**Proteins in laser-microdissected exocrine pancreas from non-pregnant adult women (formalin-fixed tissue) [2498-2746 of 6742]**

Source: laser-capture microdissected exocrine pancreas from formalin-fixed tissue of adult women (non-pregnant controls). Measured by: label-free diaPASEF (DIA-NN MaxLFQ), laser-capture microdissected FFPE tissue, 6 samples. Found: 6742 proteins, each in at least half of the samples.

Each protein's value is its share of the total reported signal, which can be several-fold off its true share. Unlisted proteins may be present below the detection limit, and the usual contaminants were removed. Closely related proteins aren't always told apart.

PMPCA [Q10713]; 45 ppm
PDE12 [Q6L8Q7]; 45 ppm
SNRNP40 [Q96DI7]; 45 ppm
NEK7 [Q8TDX7]; 45 ppm
ACSF3 [Q4G176]; 45 ppm
GLYR1 [Q49A26]; 45 ppm
KNG1 [P01042]; 45 ppm
NCBP2 [P52298]; 44 ppm
SNX6 [Q9UNH7]; 44 ppm
SELENOM [Q8WWX9]; 44 ppm
FERMT2 [Q96AC1]; 44 ppm
POLR1D [P0DPB6]; 44 ppm
CCDC22 [O60826]; 44 ppm
TRAPPC4 [Q9Y296]; 44 ppm
HDDC3 [Q8N4P3]; 44 ppm
PAIP1 [Q9H074]; 44 ppm
MACF1 [Q9UPN3]; 44 ppm
NXN [Q6DKJ4]; 44 ppm
STX4 [Q12846]; 44 ppm
IRF3 [Q14653]; 44 ppm
AQP12B/AQP12A [A6NM10]; 44 ppm, found in 5 of 6
AGK [Q53H12]; 44 ppm
CPD [O75976]; 44 ppm
SCFD2 [Q8WU76]; 44 ppm
POLR2E [P19388]; 44 ppm
EXOSC10 [Q01780]; 44 ppm
STX12 [Q86Y82]; 44 ppm
PELO [Q9BRX2]; 44 ppm
SMAP2 [Q8WU79]; 44 ppm
SHPK [Q9UHJ6]; 44 ppm
HMOX2 [P30519]; 44 ppm
GM2A [P17900]; 44 ppm
CAV1 [Q03135]; 44 ppm
DHRS1 [Q96LJ7]; 44 ppm
SART1 [O43290]; 44 ppm
CDK4 [P11802]; 44 ppm
APOH [P02749]; 44 ppm
NT5C [Q8TCD5]; 44 ppm
ACTBL2 [Q562R1]; 44 ppm, found in 4 of 6
SF3B5 [Q9BWJ5]; 44 ppm
PALLD [Q8WX93]; 44 ppm
ITIH2 [P19823]; 44 ppm
PGGT1B [P53609]; 44 ppm
RAB13 [P51153]; 44 ppm
LRRFIP2 [Q9Y608]; 44 ppm
BCS1L [Q9Y276]; 44 ppm
APOBEC2 [Q9Y235]; 44 ppm
PPM1G [O15355]; 44 ppm
PPP6R3 [Q5H9R7]; 44 ppm
DOHH [Q9BU89]; 44 ppm
MSRA [Q9UJ68]; 44 ppm
PITPNA [Q00169]; 44 ppm
MVD [P53602]; 44 ppm
NCK1 [P16333]; 44 ppm
HMGCL [P35914]; 44 ppm
LNPEP [Q9UIQ6]; 44 ppm
MOV10 [Q9HCE1]; 44 ppm
ARMC1 [Q9NVT9]; 44 ppm
DSC2 [Q02487]; 44 ppm
TSEN54 [Q7Z6J9]; 44 ppm, found in 5 of 6
RANBP2 [P49792]; 44 ppm
OSTF1 [Q92882]; 43 ppm
EXOC4 [Q96A65]; 43 ppm
EHHADH [Q08426]; 43 ppm
SRSF5 [Q13243]; 43 ppm
SLC1A4 [P43007]; 43 ppm
STAT5B [P51692]; 43 ppm
RAB33B [Q9H082]; 43 ppm
PLXNA2 [O75051]; 43 ppm
STK3 [Q13188]; 43 ppm
PRPSAP1 [Q14558]; 43 ppm
GGT5 [P36269]; 43 ppm
AQR [O60306]; 43 ppm
PAM16 [Q9Y3D7]; 43 ppm
FAM114A2 [Q9NRY5]; 43 ppm
SMYD5 [Q6GMV2]; 43 ppm
TSPAN3 [O60637]; 43 ppm
SERPINB9 [P50453]; 43 ppm
IDUA [P35475]; 43 ppm
SIAE [Q9HAT2]; 43 ppm
CLPX [O76031]; 43 ppm
PITRM1 [Q5JRX3]; 43 ppm
RAB22A [Q9UL26]; 43 ppm
RPL37 [P61927]; 43 ppm
SWAP70 [Q9UH65]; 43 ppm
FAAH [O00519]; 43 ppm
KLC1 [Q07866]; 43 ppm
BORCS5 [Q969J3]; 43 ppm
MMGT1 [Q8N4V1]; 43 ppm
NBAS [A2RRP1]; 43 ppm
FAF1 [Q9UNN5]; 43 ppm
LMO7 [Q8WWI1]; 43 ppm
EARS2 [Q5JPH6]; 43 ppm
PDPR [Q8NCN5]; 43 ppm
OLFML1 [Q6UWY5]; 43 ppm
SYNGR1 [O43759]; 43 ppm
PLXNB2 [O15031]; 43 ppm
TLN2 [Q9Y4G6]; 43 ppm
PDHX [O00330]; 43 ppm
UBE2K [P61086]; 42 ppm
RAB9A [P51151]; 42 ppm
LUC7L3 [O95232]; 42 ppm
PNN [Q9H307]; 42 ppm
MRPS6 [P82932]; 42 ppm
TBC1D23 [Q9NUY8]; 42 ppm
CYGB [Q8WWM9]; 42 ppm
EML1 [O00423]; 42 ppm
CARS2 [Q9HA77]; 42 ppm
STK24 [Q9Y6E0]; 42 ppm
MFGE8 [Q08431]; 42 ppm
MRPL19 [P49406]; 42 ppm
TIMM8A [O60220]; 42 ppm
MRPL40 [Q9NQ50]; 42 ppm
CYSTM1 [Q9H1C7]; 42 ppm
GNAO1 [P09471]; 42 ppm
SLC27A4 [Q6P1M0]; 42 ppm
PC [P11498]; 42 ppm
PALM3 [A6NDB9]; 42 ppm
RBBP5 [Q15291]; 42 ppm
NAA10 [P41227]; 42 ppm
CSTF3 [Q12996]; 42 ppm
BCL2L15 [Q5TBC7]; 42 ppm
CDC73 [Q6P1J9]; 42 ppm
ARMCX1 [Q9P291]; 42 ppm
HS1BP3 [Q53T59]; 42 ppm
PSME3 [P61289]; 42 ppm
FOCAD [Q5VW36]; 42 ppm
IFRD2 [Q12894]; 42 ppm
SP100 [P23497]; 42 ppm
TBL3 [Q12788]; 42 ppm
DCTD [P32321]; 42 ppm
PLS1 [Q14651]; 42 ppm
CUL1 [Q13616]; 42 ppm
SNF8 [Q96H20]; 42 ppm
IL18 [Q14116]; 42 ppm
UXT [Q9UBK9]; 42 ppm
PDK3 [Q15120]; 42 ppm
CHMP4C [Q96CF2]; 42 ppm
ABL2 [P42684]; 42 ppm
NOMO2 [Q5JPE7]; 42 ppm
ITGAM [P11215]; 42 ppm
SNX27 [Q96L92]; 42 ppm
MROH1 [Q8NDA8]; 42 ppm
PEA15 [Q15121]; 42 ppm
SYNE2 [Q8WXH0]; 42 ppm
HSPH1 [Q92598]; 42 ppm
VPS52 [Q8N1B4]; 42 ppm
ZNF622 [Q969S3]; 42 ppm
YIF1B [Q5BJH7]; 42 ppm, found in 5 of 6
GUK1 [Q16774]; 42 ppm
CDK6 [Q00534]; 42 ppm
MAPRE3 [Q9UPY8]; 42 ppm
MRPS7 [Q9Y2R9]; 42 ppm
MEIS1 [O00470]; 42 ppm
SLC1A5 [Q15758]; 42 ppm
MMP9 [P14780]; 42 ppm, found in 4 of 6
CIAO2B [Q9Y3D0]; 42 ppm
EXOC1 [Q9NV70]; 42 ppm
IAH1 [Q2TAA2]; 41 ppm
ARMC10 [Q8N2F6]; 41 ppm
DDX54 [Q8TDD1]; 41 ppm
CWC15 [Q9P013]; 41 ppm
COG8 [Q96MW5]; 41 ppm
NUP153 [P49790]; 41 ppm
PECAM1 [P16284]; 41 ppm
DDX47 [Q9H0S4]; 41 ppm
MAPK14 [Q16539]; 41 ppm
NRM [Q8IXM6]; 41 ppm
CHTOP [Q9Y3Y2]; 41 ppm
UBE2V2 [Q15819]; 41 ppm
GPT2 [Q8TD30]; 41 ppm
RPA2 [P15927]; 41 ppm
FIP1L1 [Q6UN15]; 41 ppm
EXOC7 [Q9UPT5]; 41 ppm
CLIP1 [P30622]; 41 ppm
SEPSECS [Q9HD40]; 41 ppm
CTPS2 [Q9NRF8]; 41 ppm
ATP1B3 [P54709]; 41 ppm
HECTD3 [Q5T447]; 41 ppm
DDX27 [Q96GQ7]; 41 ppm
SLC27A1 [Q6PCB7]; 41 ppm
VPS53 [Q5VIR6]; 41 ppm
TPMT [P51580]; 41 ppm
YTHDF3 [Q7Z739]; 41 ppm
C17orf75 [Q9HAS0]; 41 ppm
ATP6V1F [Q16864]; 41 ppm
ACAT2 [Q9BWD1]; 41 ppm
PTGES2 [Q9H7Z7]; 41 ppm
SH3BP4 [Q9P0V3]; 41 ppm
FYCO1 [Q9BQS8]; 41 ppm
ENPP4 [Q9Y6X5]; 41 ppm
SSH3 [Q8TE77]; 41 ppm
MIX23 [Q4VC31]; 41 ppm
SNX4 [O95219]; 41 ppm
PCLO [Q9Y6V0]; 41 ppm
TTR [P02766]; 41 ppm
NELFB [Q8WX92]; 41 ppm
THEM5 [Q8N1Q8]; 41 ppm, found in 5 of 6
NDUFAF2 [Q8N183]; 41 ppm
TBC1D9B [Q66K14]; 41 ppm
BUD31 [P41223]; 41 ppm
SLC30A2 [Q9BRI3]; 41 ppm
MPG [P29372]; 41 ppm
PKN2 [Q16513]; 41 ppm
MIOS [Q9NXC5]; 41 ppm
WDR48 [Q8TAF3]; 41 ppm
UBXN1 [Q04323]; 41 ppm
CHMP7 [Q8WUX9]; 41 ppm
RELA [Q04206]; 41 ppm
SUOX [P51687]; 41 ppm
WDR18 [Q9BV38]; 41 ppm
AEBP1 [Q8IUX7]; 41 ppm
NPDC1 [Q9NQX5]; 41 ppm
DPP9 [Q86TI2]; 41 ppm
BCCIP [Q9P287]; 40 ppm
TP53BP1 [Q12888]; 40 ppm
GPR89A/GPR89B [B7ZAQ6]; 40 ppm
UBE4A [Q14139]; 40 ppm
ERICH5 [Q6P6B1]; 40 ppm
LNPK [Q9C0E8]; 40 ppm
YLPM1 [P49750]; 40 ppm
OGA [O60502]; 40 ppm
CHMP4A [Q9BY43]; 40 ppm
WDR13 [Q9H1Z4]; 40 ppm
AMT [P48728]; 40 ppm
NFYC [Q13952]; 40 ppm
CKMT1A [P12532]; 40 ppm
MDP1 [Q86V88]; 40 ppm
YARS2 [Q9Y2Z4]; 40 ppm
TBCC [Q15814]; 40 ppm
SH3GL1 [Q99961]; 40 ppm
CORO7 [P57737]; 40 ppm
WDR12 [Q9GZL7]; 40 ppm
TRAPPC6B [Q86SZ2]; 40 ppm
TWF2 [Q6IBS0]; 40 ppm
HDAC6 [Q9UBN7]; 40 ppm
MCAM [P43121]; 40 ppm
MAGED2 [Q9UNF1]; 40 ppm
AGPAT1 [Q99943]; 40 ppm
ZFPL1 [O95159]; 40 ppm
RBM10 [P98175]; 40 ppm
ARAF [P10398]; 40 ppm
ENDOD1 [O94919]; 40 ppm
MRPS27 [Q92552]; 40 ppm
TBCD [Q9BTW9]; 40 ppm
WBP11 [Q9Y2W2]; 40 ppm
FTSJ3 [Q8IY81]; 40 ppm
NAGA [P17050]; 40 ppm
DYSF [O75923]; 40 ppm